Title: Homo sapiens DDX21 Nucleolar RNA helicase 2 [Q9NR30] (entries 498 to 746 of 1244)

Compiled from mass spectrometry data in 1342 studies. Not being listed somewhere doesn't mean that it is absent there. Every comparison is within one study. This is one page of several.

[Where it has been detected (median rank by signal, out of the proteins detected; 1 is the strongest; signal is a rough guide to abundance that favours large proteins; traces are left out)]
adipose-derived stem cells — no. 720 of 3100 (1 study)
meibomian gland carcinoma cells — no. 800 of 3800 (1 study)
cardiac endothelial cells — no. 1200 of 8400 (1 study)
peripheral blood mononuclear cells — no. 1000 of 6100 (4 studies, 560 to 1700)
metastatic pancreatic ductal adenocarcinoma tumor — no. 1100 of 7000 (1 study)
transplanted colon organoids — no. 900 of 4700 (1 study)
Huh7 cells (Homo sapiens with Dengue virus) — no. 560 of 1800 (1 study)
ABC-1 cells — no. 760 of 3300 (1 study)
SaOS-2 cells — no. 1100 of 7000 (1 study)
aortic endothelial cells — no. 1000 of 6100 (2 studies, 630 to 1400)
HGEK-16 gingival keratinocytes (Homo sapiens with Aggregatibacter actinomycetemcomitans) — no. 760 of 3300 (1 study)
THP-1 cells (Homo sapiens with Mycobacterium marinum) — no. 730 of 3100 (1 study)
HCT-15 cells — no. 1000 of 5900 (2 studies, 200 to 1900)
osteoblasts — no. 1100 of 7100 (1 study)
HPAC cells — no. 660 of 2400 (3 studies, 260 to 920)
UPMM3 cells — no. 770 of 3200 (1 study)
Capan-2 cells — no. 670 of 2400 (3 studies, 620 to 1500)
Huh-7 Lunet cells — no. 710 of 2700 (1 study)
BT-20 cells — no. 1100 of 6000 (2 studies, 180 to 2000)
iPSC-derived cardiomyocytes — no. 1100 of 6000 (7 studies, 350 to 2100)
BEAS-2B cells — no. 690 of 2500 (3 studies, 390 to 710)
ovarian tumor — no. 1200 of 7300 (3 studies, 700 to 1400)
SW1710 cells — no. 700 of 2500 (1 study)
LOUCY cells — no. 840 of 3600 (1 study)
Huh7 cells (Homo sapiens with Zika virus) — no. 590 of 1800 (1 study)
THP-1 macrophages — no. 970 of 4800 (9 studies, middle half 280 to 1100)
memory T cells — no. 1100 of 5500 (1 study)
jejunal enteroids — no. 1200 of 6700 (1 study)
ARPE-19 cells — no. 1200 of 6600 (2 studies, 640 to 1700)
Hs 766T cells — no. 710 of 2400 (2 studies, 570 to 850)
gingival fibroblasts (Homo sapiens with Human alphaherpesvirus 1) — no. 1000 of 5200 (1 study)
coronary artery endothelial cells — no. 910 of 3900 (4 studies, 880 to 1100)
thymus — no. 810 of 3100 (1 study)
iPSC-derived podocytes — no. 860 of 3400 (1 study)
neuroepithelial stem cells — no. 840 of 3200 (1 study)
skin tumor — no. 1200 of 6500 (1 study)
podocytes — no. 800 of 2900 (1 study)
lung microvascular endothelial cells — no. 1000 of 4600 (1 study)
iPSC-derived astrocytes — no. 1200 of 6800 (4 studies, 720 to 1700)
midbrain organoids — no. 1200 of 6300 (1 study)
blood outgrowth endothelial cells — no. 1400 of 8300 (1 study)
iPSC-derived neurons — no. 1200 of 6800 (6 studies, 230 to 2900)
SU-DIPGXIII cells — no. 780 of 2600 (1 study)
liver spheroids — no. 1200 of 5900 (1 study)
vertebra bone marrow — no. 1100 of 5400 (1 study)
medulloblastoma — no. 1400 of 7700 (2 studies, 1100 to 1600)
retinal pigment epithelium — no. 1300 of 7100 (1 study)
Huh7 cells (Homo sapiens with Poliovirus) — no. 660 of 1800 (1 study)
Merkel cell carcinoma xenograft tumor (Homo sapiens with Mus musculus) — no. 1600 of 11000 (1 study)
lentoid bodies — no. 1500 of 8700 (1 study)
regulatory T cells — no. 870 of 3100 (1 study)
1411H cells — no. 720 of 2100 (1 study)
peripheral blood leukocytes — no. 1000 of 4100 (1 study)
tonsil — no. 1100 of 5000 (1 study)
oral squamous cell carcinoma — no. 1100 of 4600 (1 study)
dermal lymphatic endothelial cells — no. 1100 of 4600 (1 study)
olfactory neuroepithelial cells — no. 870 of 2900 (1 study)
aortic smooth muscle cells — no. 1200 of 5300 (1 study)
endothelial colony forming cells — no. 1500 of 8300 (1 study)
SGBS preadipocytes — no. 830 of 2600 (1 study)
iPSC-derived neural stem cells (Homo sapiens with Zika virus) — no. 630 of 1500 (1 study)
pancreatic neuroendocrine neoplasm — no. 1400 of 7000 (1 study)
kidney organoids — no. 1000 of 3800 (2 studies, 850 to 1200)
conventional CD4+ T cells — no. 900 of 3000 (1 study)
esophagus — no. 1100 of 4600 (4 studies, 590 to 1300)
melanoma — no. 1400 of 7300 (3 studies, 1200 to 2400)
pancreas — no. 1300 of 6200 (3 studies, 1100 to 2700)
articular chondrocytes — no. 1400 of 7200 (1 study)
adipocytes — no. 930 of 3000 (1 study)
intestinal epithelial cell monolayers — no. 1200 of 5500 (1 study)
CD3+ T cells — no. 940 of 3100 (1 study)
pancreatic ductal adenocarcinoma xenograft (Homo sapiens with Mus musculus) — no. 900 of 2800 (1 study)
bone marrow — no. 1100 of 3800 (2 studies, 890 to 1200)
pleura — no. 1300 of 5500 (1 study)
pelvis bone marrow — no. 1300 of 5500 (1 study)
HFFF2 cells — no. 1400 of 6700 (1 study)
iPSC-derived cardioids — no. 1200 of 4600 (1 study)
epidermis of skin equivalent — no. 1100 of 3700 (1 study)
double-positive cells — no. 1400 of 5800 (1 study)
pluripotent stem cell-derived neurons — no. 1100 of 4100 (1 study)
SCC61 cells — no. 1000 of 3300 (1 study)
bone marrow leukemic blasts — no. 840 of 2200 (1 study)
foreskin fibroblasts — no. 1300 of 5100 (2 studies, 660 to 1900)
breast tumor — no. 1200 of 4400 (6 studies, 660 to 2200)
lung tumor — no. 1300 of 4700 (5 studies, 980 to 4600)
epidermis — no. 910 of 2400 (2 studies, 790 to 1000)
internal thoracic artery endothelial cells — no. 1000 of 3000 (1 study)
PANC-1 and stellate cell co-culture — no. 880 of 2200 (1 study)
gingival epithelial cells — no. 630 of 1100 (1 study)
neurons — no. 1400 of 5800 (1 study)
granulosa cells — no. 1200 of 4000 (4 studies, 940 to 1400)
EBC-1 cells — no. 1300 of 5000 (2 studies, 760 to 1900)
astrocytes — no. 1200 of 4000 (3 studies, 720 to 1600)
pancreatic tumor epithelium — no. 1100 of 3200 (1 study)
HFF-1 cells — no. 1300 of 4700 (4 studies, 500 to 1800)
patient-derived glioblastoma cells — no. 1200 of 4100 (1 study)
cerebral organoids — no. 1500 of 5700 (8 studies, middle half 770 to 1600)
RT-112 cells — no. 970 of 2600 (2 studies, 900 to 1000)
pancreatic stroma — no. 1400 of 5300 (1 study)
skin organoid epidermis — no. 1600 of 7100 (1 study)
organotypic epidermis — no. 1600 of 6700 (1 study)
pancreatic duct-like organoids — no. 1400 of 5000 (2 studies, 1200 to 1600)
colorectal tumor — no. 1300 of 4000 (5 studies, 580 to 1500)
pancreatic islets — no. 1400 of 4700 (3 studies, 790 to 1600)
KURAMOCHI cells — no. 1400 of 5100 (1 study)
HFF cells infected with parasites (Toxoplasma gondii with Homo sapiens) — no. 1300 of 4000 (1 study)
bronchial epithelial cells (Homo sapiens with Severe acute respiratory syndrome coronavirus 2) — no. 1500 of 5400 (1 study)
iPSC-derived macrophages — no. 1500 of 5300 (3 studies, 800 to 1900)
CFPAC-1 cells — no. 940 of 2200 (2 studies, 920 to 950)
vertebra — no. 1500 of 5700 (1 study)
primary hepatocytes — no. 1500 of 5400 (2 studies, 1400 to 1600)
pancreatic tumor — no. 1800 of 7600 (3 studies, 1700 to 2200)
myoblasts (Homo sapiens with Zika virus) — no. 1200 of 3300 (1 study)
iPSC-derived neural stem cells — no. 800 of 1500 (1 study)
dermal fibroblasts — no. 1600 of 5700 (8 studies, middle half 1100 to 2100)
breast — no. 1700 of 6600 (2 studies, 460 to 2900)
pelvis — no. 1500 of 5400 (1 study)
pancreatic ductal adenocarcinoma cells — no. 800 of 1400 (1 study)
umbilical cord blood — no. 980 of 2200 (1 study)
QH cells — no. 1300 of 3500 (1 study)
bronchial epithelial cells (Homo sapiens with Severe acute respiratory syndrome-related coronavirus) — no. 1600 of 5400 (1 study)
synovial membrane — no. 1800 of 7000 (1 study)
mammary epithelial and breast cancer cell lines — no. 1400 of 4300 (1 study)
anterior lens capsule — no. 1600 of 5500 (1 study)
dental pulp stem cells — no. 1400 of 4400 (1 study)
iPSC-derived neural stem cells (Homo sapiens with Dengue virus) — no. 830 of 1500 (1 study)
craniopharyngioma — no. 1300 of 3600 (1 study)
gastric tumor tissue immune cells — no. 870 of 1600 (1 study)
MKN45 cells — no. 1100 of 2400 (1 study)
induced hepatocytes — no. 1700 of 5900 (1 study)
ventricular zone — no. 1100 of 2600 (1 study)
cardiac organoids — no. 1600 of 5200 (2 studies, 900 to 2300)
cortical organoids — no. 1500 of 4900 (4 studies, 920 to 1800)
colon — no. 1500 of 4400 (4 studies, 560 to 2400)
spleen — no. 1300 of 3200 (1 study)
telencephalic organoids — no. 1800 of 5900 (1 study)
bile duct — no. 1600 of 4600 (1 study)
WI-38 cells — no. 1200 of 2500 (1 study)
cartilage chondrocytes — no. 1300 of 3100 (1 study)
monocytes — no. 1300 of 3000 (3 studies, 1200 to 1600)
bone marrow mesenchymal stromal cells — no. 1600 of 4800 (2 studies, 1600 to 1700)
skull bone marrow — no. 1600 of 4300 (1 study)
skin-derived mast cells — no. 1500 of 4100 (1 study)
exocrine pancreas parenchyma — no. 1800 of 5900 (1 study)
lung — no. 1700 of 4700 (7 studies, 800 to 2900)
gastric tumor tissue — no. 940 of 1500 (1 study)
colon mucosa — no. 1700 of 4600 (2 studies, 1500 to 1800)
myoblasts — no. 1300 of 2700 (2 studies, 1200 to 1400)
skin fibroblasts — no. 1600 of 4300 (6 studies, 510 to 2200)
cardiac microtissue — no. 1400 of 3300 (1 study)
skin — no. 1500 of 3700 (7 studies, 600 to 2700)
heart left ventricle — no. 1800 of 5500 (3 studies, 1500 to 4200)
skull — no. 1600 of 4200 (2 studies)
iPSC-derived microglia — no. 2000 of 6700 (2 studies, 1500 to 2600)
amniotic fluid cells — no. 1300 of 2700 (1 study)
liver — no. 1800 of 4800 (13 studies, middle half 1300 to 2800)
NUGC-4 cells — no. 1200 of 2300 (1 study)
HMEC-1 cells — no. 1500 of 3300 (1 study)
microglia — no. 2200 of 7200 (1 study)
adrenal gland — no. 2100 of 6300 (3 studies, 2000 to 3100)
differentiated neural progenitor cells — no. 2000 of 5900 (1 study)
cortical neurons — no. 1200 of 2200 (1 study)
bone marrow mesenchymal progenitor cells — no. 1500 of 3500 (1 study)
coronary artery smooth muscle cells — no. 1600 of 3600 (2 studies, 1400 to 1800)
brain organoids (Homo sapiens with Oropouche virus) — no. 1900 of 5200 (1 study)
monocyte-derived macrophages — no. 1900 of 5000 (8 studies, middle half 1500 to 2600)
skeletal muscle myotubes — no. 1600 of 3400 (2 studies, 1100 to 2000)
ReN-derived astrocytes — no. 1300 of 2300 (1 study)
colon goblet cells — no. 2200 of 6800 (1 study)
hepatocytes — no. 1800 of 4600 (4 studies, 1600 to 2400)
iPSC-derived dopaminergic neurons — no. 2600 of 8800 (1 study)
ascending colon — no. 1300 of 2300 (1 study)
HFE145 cells — no. 1400 of 2400 (1 study)
synovial fibroblasts — no. 1800 of 4100 (2 studies, 1100 to 2400)
chronic lymphocytic leukemia cells — no. 1800 of 4000 (2 studies, 1200 to 2300)
endometrium — no. 1800 of 4000 (1 study)
jejunal mucosa — no. 2300 of 6400 (1 study)
differentiated neurons — no. 1600 of 3200 (1 study)
esophageal epithelium — no. 1400 of 2500 (1 study)
choroid plexus organoids — no. 2300 of 6300 (1 study)
myotubes — no. 1800 of 3700 (2 studies, 990 to 2500)
frontal lobe — no. 1600 of 3000 (1 study)
exocrine pancreas — no. 2200 of 5800 (2 studies, 1500 to 3000)
UPMM2 cells — no. 1600 of 3000 (1 study)
cortical plate — no. 1500 of 2600 (1 study)
3D bone model — no. 1700 of 3300 (1 study)
Tig120 fibroblasts — no. 1700 of 3500 (1 study)
HFF-1 cells (Homo sapiens with Monkeypox virus) — no. 1600 of 3000 (1 study)
stem cell-derived islets — no. 2000 of 4700 (1 study)
prostate cancer organoids — no. 2500 of 7100 (1 study)
mesangial cells — no. 2500 of 6800 (1 study)
skeletal muscle — no. 2200 of 5100 (1 study)
jejunal enterocytes — no. 2400 of 6200 (1 study)
pheochromocytoma cells — no. 1900 of 3600 (1 study)
nasal mucosa — no. 2000 of 4000 (1 study)
nasal epithelium ALI culture (Homo sapiens with Severe acute respiratory syndrome coronavirus 2) — no. 2100 of 4300 (1 study)
placental villi — no. 1800 of 3200 (1 study)
olfactory mucosa — no. 1800 of 3300 (1 study)
monocytes (Homo sapiens with Zika virus) — no. 1700 of 2800 (1 study)
HepaRG cells — no. 1500 of 2200 (1 study)
teratoma — no. 1900 of 3400 (1 study)
placental villi (Homo sapiens with Zika virus) — no. 1800 of 3200 (1 study)
rectal cancer — no. 2100 of 4000 (1 study)
cardiac fibroblasts — no. 1600 of 2400 (1 study)
kidney tubulointerstitium — no. 2700 of 6800 (1 study)
ileum — no. 2000 of 3500 (1 study)
circulating osteoprogenitor cells — no. 1800 of 2900 (1 study)
lung adenocarcinoma cells — no. 2800 of 7100 (2 studies, 1000 to 4600)
OE19 cells — no. 1900 of 3200 (1 study)
Purkinje cells — no. 2000 of 3400 (1 study)
macrophages — no. 2100 of 3600 (2 studies, 1400 to 2700)
intestine — no. 1700 of 2600 (1 study)
adipose tissue mast cells — no. 1900 of 3000 (1 study)
neural stem cell spheroids — no. 1800 of 2600 (1 study)
germinal vesicle oocytes — no. 2800 of 6000 (1 study)
skin mast cells — no. 1900 of 2900 (1 study)
MDA-MB-415 cells — no. 2300 of 4000 (1 study)
nasal epithelium ALI culture — no. 2400 of 4300 (1 study)
hepatocyte spheroids — no. 2100 of 3400 (2 studies, 1800 to 2500)
kidney — no. 2400 of 4200 (4 studies, 2000 to 2600)
brain — no. 2800 of 5700 (2 studies, 2400 to 3300)
thyroid gland — no. 2400 of 4100 (2 studies, 2200 to 2600)
brown adipocytes — no. 2100 of 3100 (1 study)
bronchoalveolar lavage fluid — no. 2700 of 4600 (1 study)
LX-2 cells — no. 3400 of 7300 (2 studies, 3000 to 3800)
pancreatic cancer cell lines — no. 2400 of 3500 (1 study)
cultured adipocytes — no. 3200 of 6000 (1 study)
neutrophils — no. 3000 of 5000 (1 study)
prefrontal cortex — no. 4000 of 8500 (1 study)
myocardium — no. 3300 of 6000 (1 study)
2-cell embryo — no. 3500 of 6100 (1 study)
blood neutrophils — no. 3100 of 4500 (3 studies, 2800 to 3500)
intestinal organoid monolayers (Homo sapiens with microbial community) — no. 3700 of 6300 (1 study)
kidney tubules — no. 3300 of 5000 (1 study)
left ventricle — no. 4000 of 6700 (2 studies, 3800 to 4100)
thoracic aorta — no. 4100 of 6800 (1 study)
soleus muscle — no. 3900 of 5800 (1 study)
white matter — no. 4800 of 6900 (1 study)
hippocampal graft (Homo sapiens with Mus musculus) — no. 5200 of 7600 (1 study)

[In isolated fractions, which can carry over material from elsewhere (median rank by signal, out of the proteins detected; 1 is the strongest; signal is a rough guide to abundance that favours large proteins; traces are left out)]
HCT116 cells, nucleoli — no. 4 of 970 (1 study)
HEK293T cells, microsomes — no. 11 of 6400 (1 study)
Huh7 cells, nucleus — no. 18 of 4200 (1 study)
HEK293 cells, chromatin — no. 19 of 4500 (1 study)
HAP1 cells, nucleus — no. 18 of 2400 (1 study)
RPE1 cells, chromatin — no. 27 of 4600 (1 study)
KBM-7 cells, chromatin — no. 23 of 3200 (1 study)
HEK293 cells, Sarkosyl-soluble fraction — no. 31 of 3300 (1 study)
fibroblasts, nucleus (Homo sapiens with Murine respirovirus) — no. 55 of 6600 (1 study)
SK-BR-3 cells, membranes — no. 34 of 2500 (1 study)